== ATRN, Attractin in Sus scrofa ==

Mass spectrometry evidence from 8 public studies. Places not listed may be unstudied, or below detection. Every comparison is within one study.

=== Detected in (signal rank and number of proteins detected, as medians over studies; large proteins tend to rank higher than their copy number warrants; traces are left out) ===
- blood plasma — rank 450 of 1000 (1 study)
- anterior pituitary cells — rank 1900 of 6400 (1 study)
- granulosa cells — rank 1600 of 3100 (1 study)
- pancreatic ductal organoids — rank 5500 of 8300 (1 study)

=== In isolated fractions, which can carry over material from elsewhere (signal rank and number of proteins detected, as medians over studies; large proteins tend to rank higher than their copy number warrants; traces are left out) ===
- seminal plasma, extracellular vesicles — rank 310 of 1400 (2 studies, 230 to 400)
- gastric parietal cells, tubulovesicles — rank 720 of 2400 (1 study)

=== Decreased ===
- abdominal sepsis with early APRV vs sham laparotomy, in blood plasma of female Yorkshire pigs depleted of abundant proteins, 36 h into the experiment: 2.3x (n=4)